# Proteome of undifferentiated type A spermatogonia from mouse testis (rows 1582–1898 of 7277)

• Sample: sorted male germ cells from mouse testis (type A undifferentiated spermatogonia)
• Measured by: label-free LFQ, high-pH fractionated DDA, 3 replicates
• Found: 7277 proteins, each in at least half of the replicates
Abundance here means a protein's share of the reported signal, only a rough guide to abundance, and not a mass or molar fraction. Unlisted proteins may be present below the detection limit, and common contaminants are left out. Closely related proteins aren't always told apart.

| gene name | protein | amount (ppm) |
| --- | --- | --- |
| Mettl16 | RNA N(6)-adenosine-methyltransferase METTL16 | 100 |
| Ppie | Peptidyl-prolyl cis-trans isomerase E | 100 |
| Sec61b | Protein transport protein Sec61 subunit beta | 100 |
| Espl1 | Separin | 100 |
| Rcn3 | Reticulocalbin-3 | 100 |
| Uba3 | NEDD8-activating enzyme E1 catalytic subunit | 100 |
| Ap3b1 | AP-3 complex subunit beta-1 | 100 |
| Rbm17 | Splicing factor 45 | 100 |
| Pgm2l1 | Glucose 1,6-bisphosphate synthase | 100 |
| Actr1a | Alpha-centractin | 100 |
| Setx | Probable helicase senataxin | 100 |
| Gnl1 | Guanine nucleotide-binding protein-like 1 | 100 |
| Cand2 | Cullin-associated NEDD8-dissociated protein 2 | 100 |
| Rcl1 | RNA 3'-terminal phosphate cyclase-like protein | 100 |
| Dynlrb1 | Dynein light chain roadblock-type 1 | 100 |
| Fam136a | Protein FAM136A | 100 |
| Rrs1 | Ribosome biogenesis regulatory protein homolog | 100 |
| Prpf31 | U4/U6 small nuclear ribonucleoprotein Prp31 | 100 |
| Mre11 | Double-strand break repair protein MRE11 | 100 |
| Acy3 | N-acyl-aromatic-L-amino acid amidohydrolase (carboxylate-forming) | 100 |
| Fip1l1 | Pre-mRNA 3'-end-processing factor FIP1 | 100 |
| Cnn3 | Calponin-3 | 100 |
| Gnb1 | Guanine nucleotide-binding protein G(I)/G(S)/G(T) subunit beta-1 | 100 |
| Acp1 | Low molecular weight phosphotyrosine protein phosphatase | 100 |
| Phpt1 | 14 kDa phosphohistidine phosphatase | 100 |
| Pik3r4 | Phosphoinositide 3-kinase regulatory subunit 4 | 100 |
| Papola | Poly(A) polymerase alpha | 100 |
| Ddx3x | ATP-dependent RNA helicase DDX3X | 100 |
| Kat7 | Histone acetyltransferase KAT7 | 100 |
| Utp6 | U3 small nucleolar RNA-associated protein 6 homolog | 99 |
| Erlin2 | Erlin-2 | 99 |
| Tkfc | Triokinase/FMN cyclase | 99 |
| Golga4 | Golgin subfamily A member 4 | 99 |
| Trim25 | E3 ubiquitin/ISG15 ligase TRIM25 | 99 |
| Sugp1 | SURP and G-patch domain-containing protein 1 | 99 |
| Igf2r | Cation-independent mannose-6-phosphate receptor | 99 |
| Tut1 | Speckle targeted PIP5K1A-regulated poly(A) polymerase | 99 |
| Cenpv | Centromere protein V | 99 |
| Msto1 | Protein misato homolog 1 | 99 |
| Sars2 | Serine--tRNA ligase, mitochondrial | 99 |
| Ccdc12 | Coiled-coil domain-containing protein 12 | 99 |
| Mrrf | Ribosome-recycling factor, mitochondrial | 98 |
| Tubb6 | Tubulin beta-6 chain | 98 |
| Ube2v1 | Ubiquitin-conjugating enzyme E2 variant 1 | 98 |
| Emc1 | ER membrane protein complex subunit 1 | 98 |
| Sh3glb2 | Endophilin-B2 | 98 |
| Sec11a | Signal peptidase complex catalytic subunit SEC11A | 98 |
| Srpk1 | SRSF protein kinase 1 | 98 |
| Rbm28 | RNA-binding protein 28 | 98 |
| Wdr37 | WD repeat-containing protein 37 | 98 |
| Kif15 | Kinesin-like protein KIF15 | 98 |
| Acot13 | Acyl-coenzyme A thioesterase 13 | 98 |
| Znf48 | Zinc finger protein 48 | 98 |
| Brd3 | Bromodomain-containing protein 3 | 98 |
| Cdk11b | Cyclin-dependent kinase 11B | 97 |
| Pycr2 | Pyrroline-5-carboxylate reductase 2 | 97 |
| Polr2c | DNA-directed RNA polymerase II subunit RPB3 | 97 |
| Gcat | 2-amino-3-ketobutyrate coenzyme A ligase, mitochondrial | 97 |
| Fmnl3 | Formin-like protein 3 | 97 |
| Tsr1 | Pre-rRNA-processing protein TSR1 homolog | 97 |
| Pdcd6 | Programmed cell death protein 6 | 97 |
| Nherf1 | Na(+)/H(+) exchange regulatory cofactor NHE-RF1 | 97 |
| Smap | Small acidic protein | 97 |
| Raver1 | Ribonucleoprotein PTB-binding 1 | 97 |
| Pak1ip1 | p21-activated protein kinase-interacting protein 1 | 97 |
| Utp18 | U3 small nucleolar RNA-associated protein 18 homolog | 97 |
| Utp3 | Something about silencing protein 10 | 96 |
| Glmn | Glomulin | 96 |
| Stx12 | Syntaxin-12 | 96 |
| Cox7a2 | Cytochrome c oxidase subunit 7A2, mitochondrial | 96 |
| Myo1c | Unconventional myosin-Ic | 96 |
| Ddah2 | Putative hydrolase DDAH2 | 96 |
| Herc4 | Probable E3 ubiquitin-protein ligase HERC4 | 96 |
| Dhx36 | ATP-dependent DNA/RNA helicase DHX36 | 96 |
| Thoc2 | THO complex subunit 2 | 96 |
| Dap3 | Small ribosomal subunit protein mS29 | 96 |
| Napa | Alpha-soluble NSF attachment protein | 96 |
| Bola2 | BolA-like protein 2 | 96 |
| Atad2 | ATPase family AAA domain-containing protein 2 | 96 |
| Ctr9 | RNA polymerase-associated protein CTR9 homolog | 96 |
| Arfgap2 | ADP-ribosylation factor GTPase-activating protein 2 | 95 |
| Ndufab1 | Acyl carrier protein, mitochondrial | 95 |
| Lzic | Protein LZIC | 95 |
| Nop16 | Nucleolar protein 16 | 95 |
| Gtpbp1 | GTP-binding protein 1 | 95 |
| Dcaf13 | DDB1- and CUL4-associated factor 13 | 95 |
| Rrp1b | Ribosomal RNA processing protein 1 homolog B | 95 |
| Tamm41 | Phosphatidate cytidylyltransferase, mitochondrial | 95 |
| Snx9 | Sorting nexin-9 | 95 |
| Acad10 | Acyl-CoA dehydrogenase family member 10 | 95 |
| Ppp6r1 | Serine/threonine-protein phosphatase 6 regulatory subunit 1 | 95 |
| Dicer1 | Endoribonuclease Dicer | 95 |
| Clip1 | CAP-Gly domain-containing linker protein 1 | 94 |
| Galnt1 | Polypeptide N-acetylgalactosaminyltransferase 1 | 94 |
| Znf462 | Zinc finger protein 462 | 94 |
| Mprip | Myosin phosphatase Rho-interacting protein | 94 |
| Trmt5 | tRNA (guanine(37)-N(1))-methyltransferase | 94 |
| Snx1 | Sorting nexin-1 | 94 |
| Ccdc25 | Coiled-coil domain-containing protein 25 | 94 |
| Nup35 | Nucleoporin NUP35 | 94 |
| Alad | Delta-aminolevulinic acid dehydratase | 93 |
| Arpp19 | cAMP-regulated phosphoprotein 19 | 93 |
| Apool | MICOS complex subunit Mic27 | 93 |
| Xpot | Exportin-T | 93 |
| Ttc4 | Tetratricopeptide repeat protein 4 | 93 |
| Vps26a | Vacuolar protein sorting-associated protein 26A | 93 |
| Eed | Polycomb protein EED | 92 |
| Ddx10 | Probable ATP-dependent RNA helicase DDX10 | 92 |
| Usp3 | Ubiquitin carboxyl-terminal hydrolase 3 | 92 |
| Nhlrc2 | NHL repeat-containing protein 2 | 92 |
| Rps27l/Rps27 | Small ribosomal subunit protein eS27-like | 92 |
| Cc2d1b | Coiled-coil and C2 domain-containing protein 1B | 92 |
| Srm | Spermidine synthase | 92 |
| Cnot3 | CCR4-NOT transcription complex subunit 3 | 92 |
| Pea15 | Astrocytic phosphoprotein PEA-15 | 92 |
| Ktn1 | Kinectin | 92 |
| Fnbp1l | Formin-binding protein 1-like | 92 |
| Pcnt | Pericentrin | 92 |
| Thumpd3 | tRNA (guanine(6)-N(2))-methyltransferase THUMP3 | 92 |
| Dync1i2 | Cytoplasmic dynein 1 intermediate chain 2 | 92 |
| Mov10l1 | RNA helicase Mov10l1 | 92 |
| Rala | Ras-related protein Ral-A | 91 |
| Ndufv2 | NADH dehydrogenase [ubiquinone] flavoprotein 2, mitochondrial | 91 |
| Naa35 | N-alpha-acetyltransferase 35, NatC auxiliary subunit | 91 |
| Rnf114 | E3 ubiquitin-protein ligase RNF114 | 91 |
| Arl8a | ADP-ribosylation factor-like protein 8A | 91 |
| Ncbp3 | Nuclear cap-binding protein subunit 3 | 91 |
| Mylk | Myosin light chain kinase, smooth muscle | 91 |
| Atp2b4 | Plasma membrane calcium-transporting ATPase 4 | 91 |
| Vamp3 | Vesicle-associated membrane protein 3 | 91 |
| Stt3b | Dolichyl-diphosphooligosaccharide--protein glycosyltransferase subunit STT3B | 91 |
| Lztfl1 | Leucine zipper transcription factor-like protein 1 | 91 |
| Enah | Protein enabled homolog | 91 |
| Uap1l1 | UDP-N-acetylhexosamine pyrophosphorylase-like protein 1 | 91 |
| Krr1 | KRR1 small subunit processome component homolog | 91 |
| Tktl1 | Transketolase-like protein 1 | 91 |
| Rtf1 | RNA polymerase-associated protein RTF1 homolog | 90 |
| Dars2 | Aspartate--tRNA ligase, mitochondrial | 90 |
| Fam98a | Protein FAM98A | 90 |
| Chd2 | Chromodomain-helicase-DNA-binding protein 2 | 90 |
| Phaf1 | Phagosome assembly factor 1 | 90 |
| Ddx52 | Probable ATP-dependent RNA helicase DDX52 | 90 |
| Rexo4 | RNA exonuclease 4 | 90 |
| Ehd4 | EH domain-containing protein 4 | 90 |
| Polb | DNA polymerase beta | 90 |
| Cep85 | Centrosomal protein of 85 kDa | 90 |
| Rab5c | Ras-related protein Rab-5C | 90 |
| Nol8 | Nucleolar protein 8 | 90 |
| Rbbp6 | E3 ubiquitin-protein ligase RBBP6 | 90 |
| Supt20h | Transcription factor SPT20 homolog | 90 |
| Nmd3 | 60S ribosomal export protein NMD3 | 90 |
| Kdm3b | Lysine-specific demethylase 3B | 90 |
| Syap1 | Synapse-associated protein 1 | 90 |
| Map4k4 | Mitogen-activated protein kinase kinase kinase kinase 4 | 89 |
| Wars1 | Tryptophan--tRNA ligase, cytoplasmic | 89 |
| Gtf2f1 | General transcription factor IIF subunit 1 | 89 |
| Erap1 | Endoplasmic reticulum aminopeptidase 1 | 89 |
| Mical3 | [F-actin]-monooxygenase MICAL3 | 89 |
| Dnaaf5 | Dynein axonemal assembly factor 5 | 89 |
| Cdk13 | Cyclin-dependent kinase 13 | 89 |
| Ercc2 | General transcription and DNA repair factor IIH helicase subunit XPD | 89 |
| Prkaca | cAMP-dependent protein kinase catalytic subunit alpha | 89 |
| Ckb | Creatine kinase B-type | 89 |
| Lemd3 | Inner nuclear membrane protein Man1 | 89 |
| Tdrkh | Tudor and KH domain-containing protein | 89 |
| Bysl | Bystin | 89 |
| Mocs3 | Adenylyltransferase and sulfurtransferase MOCS3 | 89 |
| Pelp1 | Proline-, glutamic acid- and leucine-rich protein 1 | 89 |
| Selenoh | Selenoprotein H | 89 |
| Lss | Lanosterol synthase | 89 |
| Fabp5 | Fatty acid-binding protein 5 | 89 |
| Sltm | SAFB-like transcription modulator | 89 |
| Ndufb9 | NADH dehydrogenase [ubiquinone] 1 beta subcomplex subunit 9 | 89 |
| Rpl29 | Large ribosomal subunit protein eL29 | 88 |
| Cwf19l1 | CWF19-like protein 1 | 88 |
| Pitpnb | Phosphatidylinositol transfer protein beta isoform | 88 |
| Eps8 | Epidermal growth factor receptor kinase substrate 8 | 88 |
| Dync1li2 | Cytoplasmic dynein 1 light intermediate chain 2 | 88 |
| Suz12 | Polycomb protein Suz12 | 88 |
| Ebna1bp2 | Probable rRNA-processing protein EBP2 | 88 |
| Ppp4r3a | Serine/threonine-protein phosphatase 4 regulatory subunit 3A | 88 |
| Nemf | Ribosome quality control complex subunit NEMF | 88 |
| Itpr3 | Inositol 1,4,5-trisphosphate-gated calcium channel ITPR3 | 88 |
| Cip2a | Protein CIP2A | 88 |
| Aatf | Protein AATF | 88 |
| Ash2l | Set1/Ash2 histone methyltransferase complex subunit ASH2 | 88 |
| Clpb | Mitochondrial disaggregase | 88 |
| Nelfb | Negative elongation factor B | 87 |
| Rrp9 | U3 small nucleolar RNA-interacting protein 2 | 87 |
| Zc3h18 | Zinc finger CCCH domain-containing protein 18 | 87 |
| Hscb | Iron-sulfur cluster co-chaperone protein HscB | 87 |
| Cnot9 | CCR4-NOT transcription complex subunit 9 | 87 |
| Mogs | Mannosyl-oligosaccharide glucosidase | 87 |
| Arpc5 | Actin-related protein 2/3 complex subunit 5 | 87 |
| Arih1 | E3 ubiquitin-protein ligase ARIH1 | 87 |
| Smarcd2 | SWI/SNF-related matrix-associated actin-dependent regulator of chromatin subfamily D member 2 | 87 |
| Srp14 | Signal recognition particle 14 kDa protein | 87 |
| Ppp1r7 | Protein phosphatase 1 regulatory subunit 7 | 87 |
| Crkl | Crk-like protein | 87 |
| Tm9sf4 | Transmembrane 9 superfamily member 4 | 87 |
| Noc4l | Nucleolar complex protein 4 homolog | 87 |
| Lsm5 | U6 snRNA-associated Sm-like protein LSm5 | 86 |
| Rpl7l1 | Large ribosomal subunit protein uL30-like 1 | 86 |
| Pmpcb | Mitochondrial-processing peptidase subunit beta | 86 |
| Utp15 | U3 small nucleolar RNA-associated protein 15 homolog | 86 |
| Ehmt2 | Histone-lysine N-methyltransferase EHMT2 | 86 |
| Lmnb2 | Lamin-B2 | 86 |
| Mrpl13 | Large ribosomal subunit protein uL13m | 86 |
| Sfr1 | Swi5-dependent recombination DNA repair protein 1 homolog | 86 |
| Eif2b1 | Translation initiation factor eIF2B subunit alpha | 86 |
| Cdk4 | Cyclin-dependent kinase 4 | 86 |
| Atad1 | Outer mitochondrial transmembrane helix translocase | 86 |
| Iah1 | Isoamyl acetate-hydrolyzing esterase 1 homolog | 86 |
| Bin2 | Bridging integrator 2 | 86 |
| Chmp2a | Charged multivesicular body protein 2a | 86 |
| Nelfa | Negative elongation factor A | 85 |
| Ubl7 | Ubiquitin-like protein 7 | 85 |
| Znf512 | Zinc finger protein 512 | 85 |
| Ppp2ca | Serine/threonine-protein phosphatase 2A catalytic subunit alpha isoform | 85 |
| D8Ertd738e | Leydig cell tumor 10 kDa protein homolog | 85 |
| Pih1d1 | PIH1 domain-containing protein 1 | 85 |
| Phf5a | PHD finger-like domain-containing protein 5A | 85 |
| Znf318 | Zinc finger protein 318 | 85 |
| Fkbp9 | Peptidyl-prolyl cis-trans isomerase FKBP9 | 85 |
| Rbm42 | RNA-binding protein 42 | 85 |
| Tnpo3 | Transportin-3 | 85 |
| Irf2bp2 | Interferon regulatory factor 2-binding protein 2 | 85 |
| Pum1 | Pumilio homolog 1 | 85 |
| Mrpl37 | Large ribosomal subunit protein mL37 | 84 |
| Arfgef1 | Brefeldin A-inhibited guanine nucleotide-exchange protein 1 | 84 |
| Mrps22 | Small ribosomal subunit protein mS22 | 84 |
| Dtymk | Thymidylate kinase | 84 |
| Pdlim3 | PDZ and LIM domain protein 3 | 84 |
| Abcb6 | ATP-binding cassette sub-family B member 6 | 84 |
| Hmgcs2 | Hydroxymethylglutaryl-CoA synthase, mitochondrial | 84 |
| Rnf2 | E3 ubiquitin-protein ligase RING2 | 84 |
| Mrpl28 | Large ribosomal subunit protein bL28m | 84 |
| Smc5 | Structural maintenance of chromosomes protein 5 | 83 |
| Add1 | Alpha-adducin | 83 |
| Rbx1 | E3 ubiquitin-protein ligase RBX1 | 83 |
| Prkdc | DNA-dependent protein kinase catalytic subunit | 83 |
| Mtmr3 | Phosphatidylinositol-3,5-bisphosphate 3-phosphatase MTMR3 | 83 |
| Setd1a | Histone-lysine N-methyltransferase SETD1A | 83 |
| Paf1 | RNA polymerase II-associated factor 1 homolog | 83 |
| Snrpe | Small nuclear ribonucleoprotein E | 83 |
| Ssbp1 | Single-stranded DNA-binding protein, mitochondrial | 83 |
| Tubgcp2 | Gamma-tubulin complex component 2 | 83 |
| Anapc4 | Anaphase-promoting complex subunit 4 | 83 |
| Nab2 | NGFI-A-binding protein 2 | 83 |
| Pigs | GPI-anchor transamidase component PIGS | 83 |
| Acox1 | Peroxisomal acyl-coenzyme A oxidase 1 | 83 |
| Iws1 | Protein IWS1 homolog | 83 |
| Swap70 | Switch-associated protein 70 | 83 |
| Nelfe | Negative elongation factor E | 83 |
| Nup58 | Nucleoporin p58/p45 | 82 |
| Ttc27 | Tetratricopeptide repeat protein 27 | 82 |
| Rprd2 | Regulation of nuclear pre-mRNA domain-containing protein 2 | 82 |
| Zyx | Zyxin | 82 |
| Osbp | Oxysterol-binding protein 1 | 82 |
| Ndufs5 | NADH dehydrogenase [ubiquinone] iron-sulfur protein 5 | 82 |
| Vps33b | Vacuolar protein sorting-associated protein 33B | 82 |
| Cecr2 | Chromatin remodeling regulator CECR2 | 82 |
| Timeless | Protein timeless homolog | 82 |
| Nop9 | Nucleolar protein 9 | 82 |
| Lrba | Lipopolysaccharide-responsive and beige-like anchor protein | 82 |
| Echs1 | Enoyl-CoA hydratase, mitochondrial | 81 |
| Armc10 | Armadillo repeat-containing protein 10 | 81 |
| Poldip2 | Polymerase delta-interacting protein 2 | 81 |
| Dnajb1 | DnaJ homolog subfamily B member 1 | 81 |
| Ppp5c | Serine/threonine-protein phosphatase 5 | 81 |
| Sh3bgrl | Adapter Sh3bgrl | 81 |
| Lgmn | Legumain | 81 |
| Fdxr | NADPH:adrenodoxin oxidoreductase, mitochondrial | 81 |
| Pnpt1 | Polyribonucleotide nucleotidyltransferase 1, mitochondrial | 81 |
| Edf1 | Endothelial differentiation-related factor 1 | 81 |
| Tbl2 | Transducin beta-like protein 2 | 81 |
| Fkbp10 | Peptidyl-prolyl cis-trans isomerase FKBP10 | 81 |
| Ctdp1 | RNA polymerase II subunit A C-terminal domain phosphatase | 81 |
| Camsap1 | Calmodulin-regulated spectrin-associated protein 1 | 80 |
| Tsc22d1 | TSC22 domain family protein 1 | 80 |
| Slc25a20 | Mitochondrial carnitine/acylcarnitine carrier protein | 80 |
| Fto | Alpha-ketoglutarate-dependent dioxygenase FTO | 80 |
| Vars2 | Valine--tRNA ligase, mitochondrial | 80 |
| Srsf4 | Serine/arginine-rich splicing factor 4 | 80 |
| Rnf40 | E3 ubiquitin-protein ligase BRE1B | 80 |
| Snx27 | Sorting nexin-27 | 80 |
| Napg | Gamma-soluble NSF attachment protein | 80 |
| Rpp30 | Ribonuclease P protein subunit p30 | 80 |
| Fam114a2 | Protein FAM114A2 | 80 |
| Sun2 | SUN domain-containing protein 2 | 80 |
| Creld2 | Protein disulfide isomerase Creld2 | 80 |
| Ctbp1 | C-terminal-binding protein 1 | 79 |
| Brix1 | Ribosome biogenesis protein BRX1 homolog | 79 |
| Atp2b1 | Plasma membrane calcium-transporting ATPase 1 | 79 |
| Nadk2 | NAD kinase 2, mitochondrial | 79 |
| Cdc40 | Pre-mRNA-processing factor 17 | 79 |
| Map3k5 | Mitogen-activated protein kinase kinase kinase 5 | 79 |
| Pak2 | Serine/threonine-protein kinase PAK 2 | 79 |
| Toe1 | Target of EGR1 protein 1 | 79 |
| Pip4k2b | Phosphatidylinositol 5-phosphate 4-kinase type-2 beta | 79 |
| Rbm27 | RNA-binding protein 27 | 79 |
| Champ1 | Chromosome alignment-maintaining phosphoprotein 1 | 79 |
| Rcn1 | Reticulocalbin-1 | 79 |
| Vwa5a | von Willebrand factor A domain-containing protein 5A | 79 |
| Med23 | Mediator of RNA polymerase II transcription subunit 23 | 78 |
| Xrcc1 | DNA repair protein XRCC1 | 78 |
| Csnk1d | Casein kinase I isoform delta | 78 |
| Mia3 | Transport and Golgi organization protein 1 homolog | 78 |
| Czib | CXXC motif containing zinc binding protein | 78 |
| Msi2 | RNA-binding protein Musashi homolog 2 | 78 |
| Cavin1 | Caveolae-associated protein 1 | 78 |
| Slc25a13 | Electrogenic aspartate/glutamate antiporter SLC25A13, mitochondrial | 78 |
| Washc2 | WASH complex subunit 2 | 78 |
| Alkbh5 | RNA demethylase ALKBH5 | 78 |
| Wdr18 | WD repeat-containing protein 18 | 78 |
| Aip | AH receptor-interacting protein | 78 |
| Emg1 | Ribosomal RNA small subunit methyltransferase NEP1 | 78 |